## Peptidyl-prolyl cis-trans isomerase FKBP14 (FKBP14), Homo sapiens (entries 1 to 168 of 337)

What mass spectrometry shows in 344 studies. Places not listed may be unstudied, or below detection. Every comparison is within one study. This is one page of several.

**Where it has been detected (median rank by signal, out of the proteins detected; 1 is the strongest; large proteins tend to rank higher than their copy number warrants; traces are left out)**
• BJ fibroblasts: rank 740 of 2500 (1 study)
• Hep3B2.1-7 cells: rank 1200 of 6600 (1 study)
• cardiac fibroblasts: rank 970 of 3900 (1 study)
• SNU-423 cells: rank 1400 of 6600 (1 study)
• NCH82 cells: rank 870 of 2600 (1 study)
• IGROV1 cells: rank 1300 of 5200 (1 study)
• astrocytes (Homo sapiens with Severe acute respiratory syndrome coronavirus 2): rank 1300 of 5600 (1 study)
• astrocytes (Homo sapiens with Human immunodeficiency virus 1 with Severe acute respiratory syndrome coronavirus 2): rank 1400 of 5600 (1 study)
• MRC-5 cells: rank 1400 of 5900 (1 study)
• fibroblasts (Homo sapiens with Human betaherpesvirus 5): rank 1600 of 6900 (1 study)
• valve interstitial cells: rank 1700 of 7600 (1 study)
• MRC-5 cells (Homo sapiens with Simian adenovirus Y25 with Severe acute respiratory syndrome coronavirus 2): rank 1500 of 5900 (1 study)
• ABC-1 cells: rank 1100 of 3300 (1 study)
• cholangiocytes: rank 1700 of 7500 (1 study)
• SK-N-SH cells (Homo sapiens with Severe acute respiratory syndrome coronavirus 2): rank 1400 of 4600 (1 study)
• choroid plexus organoids: rank 1700 of 6300 (1 study)
• SF188 cells: rank 1100 of 2800 (1 study)
• melanoma cells: rank 1800 of 7400 (1 study)
• cancer-associated fibroblasts: rank 1800 of 6700 (2 studies, 1200 to 2500)
• kidney endothelial cells: rank 2100 of 8500 (1 study)
• KURAMOCHI cells: rank 1600 of 5100 (1 study)
• brain endothelial cells: rank 2100 of 8500 (1 study)
• blood outgrowth endothelial cells: rank 2100 of 8300 (1 study)
• OV231 cells: rank 1900 of 7200 (1 study)
• temporal artery: rank 1500 of 4200 (1 study)
• osteoblasts: rank 2000 of 7100 (1 study)
• mesangial cells: rank 2000 of 6800 (1 study)
• dermal fibroblasts: rank 1800 of 5700 (8 studies, middle half 1300 to 2700)
• SK-MEL-28 cells: rank 2600 of 11000 (1 study)
• SGBS preadipocytes: rank 1300 of 2600 (1 study)
• lung endothelial cells: rank 2300 of 8500 (1 study)
• aortic endothelial cells: rank 2300 of 8600 (1 study)
• fibroblasts: rank 1900 of 5700 (4 studies, 1600 to 2200)
• MD55A3 cells: rank 2200 of 7700 (1 study)
• aortic smooth muscle cells: rank 1800 of 5300 (1 study)
• ES-2 cells: rank 1800 of 4800 (1 study)
• cytotrophoblast progenitor cells: rank 1400 of 2900 (1 study)
• EA.hy926 cells: rank 2300 of 7900 (2 studies, 2000 to 2500)
• synovial fibroblasts: rank 1200 of 2200 (1 study)
• liver endothelial cells: rank 2400 of 8400 (1 study)
• umbilical vein endothelial cells: rank 2000 of 5400 (3 studies, 1900 to 3400)
• cardiac endothelial cells: rank 2500 of 8400 (1 study)
• astrocytes: rank 1900 of 4800 (2 studies, 1300 to 2400)
• SUM159PT cells: rank 2200 of 6400 (3 studies, 1800 to 5000)
• RH36 cells: rank 1800 of 4300 (1 study)
• CaOV3 cells: rank 2000 of 5000 (1 study)
• A2780 cells: rank 2500 of 7300 (3 studies, 1600 to 2900)
• QH cells: rank 1700 of 3500 (1 study)
• HFFF-TERT fibroblasts (Homo sapiens with Vaccinia virus): rank 2400 of 6900 (2 studies, 1900 to 2900)
• diffuse intrinsic pontine glioma cells: rank 1800 of 3800 (1 study)
• iPSC-derived endothelial cells: rank 2400 of 6700 (1 study)
• mesenchymal stem cells: rank 2300 of 6300 (3 studies, 1800 to 2900)
• HFFF-TERT fibroblasts: rank 2500 of 6900 (2 studies, 1900 to 3000)
• NCI-H1568 cells: rank 2500 of 7200 (1 study)
• cultured adipocytes: rank 2300 of 6000 (1 study)
• JHOC-5 cells: rank 2500 of 6900 (2 studies, 2100 to 2900)
• osteosarcoma cells: rank 2500 of 7100 (1 study)
• HFFF2 cells: rank 2500 of 6700 (1 study)
• SCaBER cells: rank 2300 of 5400 (1 study)
• pancreatic cancer cells: rank 2700 of 7000 (2 studies, 2200 to 3200)
• bone marrow mesenchymal stem cells: rank 2400 of 5500 (2 studies, 2100 to 2600)
• SK-N-BE(2)-C cells: rank 2200 of 4700 (1 study)
• kidney tubular epithelial cells: rank 3100 of 9200 (1 study)
• iPSC-derived macrophages: rank 3100 of 9100 (1 study)
• SCC-25 cells: rank 1800 of 3300 (1 study)
• BJ-5ta cells: rank 2600 of 6400 (1 study)
• articular chondrocytes: rank 2800 of 7200 (1 study)
• foreskin fibroblasts: rank 2400 of 5100 (2 studies, 2100 to 2700)
• pericytes (Homo sapiens with Human immunodeficiency virus 1 with Severe acute respiratory syndrome coronavirus 2): rank 2700 of 6500 (1 study)
• H4 cells: rank 2400 of 5100 (1 study)
• RD cells: rank 2900 of 7700 (2 studies, 2400 to 3500)
• MelJuSo cells: rank 2700 of 6700 (1 study)
• skin fibroblasts: rank 2300 of 4500 (5 studies, 1700 to 2600)
• WM239A cells: rank 2900 of 7200 (1 study)
• DAOY cells: rank 2600 of 5900 (2 studies, 1800 to 3400)
• pericytes (Homo sapiens with Severe acute respiratory syndrome coronavirus 2): rank 2700 of 6500 (1 study)
• occipital artery: rank 2200 of 4200 (1 study)
• OMM2.5 cells: rank 2000 of 3400 (1 study)
• HFF-1 cells: rank 2800 of 6500 (2 studies, 1600 to 3900)
• HUVEC: rank 2800 of 6500 (5 studies, 1900 to 3900)
• OE33 cells: rank 2100 of 3700 (1 study)
• adipocytes: rank 1900 of 3000 (1 study)
• Ishikawa cells: rank 2200 of 3900 (1 study)
• cancer cell lines: rank 2900 of 6900 (2 studies, 2700 to 3100)
• NLF cells: rank 2100 of 3600 (1 study)
• HK-2 cells (Homo sapiens with Severe acute respiratory syndrome coronavirus 2): rank 2300 of 4300 (1 study)
• HFFF2 cells (Homo sapiens with Human betaherpesvirus 5): rank 3000 of 6800 (1 study)
• Hs 578T cells: rank 2700 of 5600 (2 studies, 1800 to 3600)
• BE(2)-C cells: rank 3100 of 7400 (1 study)
• fibroblasts (Homo sapiens with human cytomegalovirus): rank 3000 of 6600 (1 study)
• endothelial colony forming cells: rank 3400 of 8300 (1 study)
• meibomian gland carcinoma cells: rank 2300 of 3800 (1 study)
• myoblasts: rank 2200 of 3400 (1 study)
• bladder cancer cell lines: rank 2600 of 4900 (1 study)
• GSC456 glioblastoma stem cells: rank 3100 of 7000 (1 study)
• LM2 cells: rank 3100 of 7100 (1 study)
• HMEC-1 cells: rank 2200 of 3300 (1 study)
• coronary artery smooth muscle cells: rank 2300 of 3600 (2 studies, 2200 to 2400)
• U2OS cells: rank 3300 of 7500 (8 studies, middle half 2600 to 4100)
• PC-3 cells: rank 3300 of 7500 (5 studies, 2600 to 4300)
• adipose-derived stem cells: rank 2100 of 3100 (1 study)
• head and neck squamous cell carcinoma tumor: rank 3700 of 9200 (1 study)
• dermal lymphatic endothelial cells: rank 2600 of 4600 (1 study)
• Calu-3 cells: rank 3300 of 7400 (1 study)
• N/TERT-1 keratinocytes: rank 3200 of 6900 (1 study)
• OV81.2 cells: rank 3300 of 7200 (1 study)
• BeWo b30 cells: rank 2500 of 4000 (1 study)
• HepG2 cells: rank 3500 of 7800 (12 studies, middle half 3100 to 4200)
• pericytes: rank 3200 of 6500 (1 study)
• lentoid bodies: rank 3800 of 8700 (1 study)
• HFFF-TERT fibroblasts (Homo sapiens with human cytomegalovirus): rank 3400 of 7300 (1 study)
• HEK293 cells: rank 3400 of 7200 (21 studies, middle half 2700 to 4400)
• HSMM-C3 cells: rank 2600 of 4100 (1 study)
• BT40 cells: rank 2800 of 4600 (1 study)
• Ewing sarcoma cells: rank 3500 of 7300 (1 study)
• granulosa cells: rank 3000 of 5200 (2 studies, 2300 to 3600)
• glioblastoma cells: rank 3500 of 7200 (3 studies, 2000 to 5400)
• iPSC-derived cardiomyocytes: rank 3300 of 6500 (3 studies, 1700 to 4700)
• iPSC-derived astrocytes: rank 3400 of 6900 (3 studies, 1600 to 4000)
• SNU-C5 cells (Homo sapiens with Escherichia coli): rank 4000 of 9100 (1 study)
• Huh7 cells: rank 3600 of 7600 (7 studies, 1700 to 5200)
• MFM223 and MDA-MB-231 cells: rank 3500 of 6900 (1 study)
• HPNE cells: rank 3000 of 4900 (1 study)
• BT-549 cells: rank 3500 of 7000 (3 studies, 3300 to 4200)
• hepatic stellate cells: rank 3400 of 6400 (1 study)
• PANC-1 cells: rank 3800 of 7800 (3 studies, 2600 to 4000)
• A673 cells: rank 3400 of 6300 (1 study)
• giant cell tumor of bone cells: rank 3600 of 7000 (1 study)
• iPSC-derived astrocytes (Homo sapiens with JC polyomavirus): rank 3700 of 7600 (1 study)
• SNU-C5 cells: rank 3800 of 8000 (1 study)
• Huh7 cells (Homo sapiens with Severe acute respiratory syndrome coronavirus 2): rank 3700 of 7600 (1 study)
• U-87 MG cells: rank 3800 of 7900 (2 studies, 2600 to 5000)
• 451Lu cells: rank 2700 of 4000 (1 study)
• NCI-H2030 cells: rank 3400 of 6200 (1 study)
• Huh7 cells (Homo sapiens with MERS coronavirus): rank 3600 of 6900 (1 study)
• brain microvascular endothelial cells: rank 3500 of 6500 (2 studies, 3400 to 3700)
• patient-derived glioblastoma cells: rank 2800 of 4100 (1 study)
• A375 cells: rank 3600 of 6800 (3 studies, 1500 to 4100)
• HEK293T cells: rank 3700 of 7100 (18 studies, middle half 2900 to 5000)
• prostate cancer cells: rank 4000 of 8400 (2 studies)
• keratinocytes: rank 2800 of 4100 (2 studies, 2300 to 3400)
• IMR-90 cells: rank 3800 of 7500 (1 study)
• MCF7 cells: rank 4100 of 8600 (2 studies, 3400 to 4800)
• placenta barrier model: rank 3700 of 7000 (1 study)
• ARPE-19 cells: rank 3600 of 6600 (2 studies, 3200 to 4100)
• HFFF-TERT fibroblasts (Homo sapiens with Human betaherpesvirus 5): rank 3800 of 7000 (2 studies, 2900 to 4600)
• RCC4 cells: rank 3600 of 6300 (1 study)
• 1321N1 cells: rank 4700 of 11000 (1 study)
• MDA-MB-231 cells: rank 4000 of 7700 (5 studies, 2400 to 4900)
• SH-SY5Y cells: rank 4000 of 7500 (9 studies, middle half 3700 to 4600)
• bone marrow mesenchymal stromal cells: rank 3500 of 5800 (1 study)
• iPSC-derived myoblasts: rank 3500 of 5700 (1 study)
• 22Rv1 cells: rank 3400 of 5500 (2 studies, 3200 to 3700)
• Huh7 cells (Homo sapiens with SARS coronavirus): rank 3700 of 6500 (1 study)
• iPSC-derived retinal pigment epithelium: rank 4100 of 7600 (1 study)
• bronchial epithelial cells (Homo sapiens with Severe acute respiratory syndrome coronavirus 2): rank 3500 of 5400 (1 study)
• NCI-H1975 cells: rank 4300 of 7900 (1 study)
• 293T cells: rank 4200 of 7600 (1 study)
• embryoid bodies: rank 4100 of 7200 (1 study)
• HMC3 cells: rank 4400 of 8100 (2 studies, 3900 to 4900)
• SW1990 cells: rank 4100 of 7000 (1 study)
• ovarian clear cell carcinoma cells: rank 3800 of 6100 (1 study)
• SW480 cells: rank 4500 of 8200 (4 studies, 4100 to 6000)
• GAMG cells: rank 4100 of 7000 (2 studies, 3900 to 4300)
• 293T cells (Homo sapiens with Severe acute respiratory syndrome coronavirus 2): rank 4300 of 7600 (1 study)
• synovial membrane: rank 4100 of 7000 (1 study)
• BT-20 cells: rank 4500 of 8100 (1 study)
• Flp-In 293 cells: rank 4300 of 7700 (1 study)